**PAIP1 Poly(A) binding protein interacting protein 1, Equus caballus**

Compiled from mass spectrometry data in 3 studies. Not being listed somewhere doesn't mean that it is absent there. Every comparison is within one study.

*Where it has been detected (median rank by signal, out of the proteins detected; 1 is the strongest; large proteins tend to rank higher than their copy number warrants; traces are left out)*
  superficial digital flexor tendon | rank 1600 of 4600 (1 study)
  common digital extensor tendon | rank 1600 of 3800 (1 study)
  deep digital flexor tendon | rank 1700 of 3900 (1 study)
  myofibroblasts | rank 2000 of 3200 (1 study)
  articular cartilage | rank 2000 of 3000 (1 study)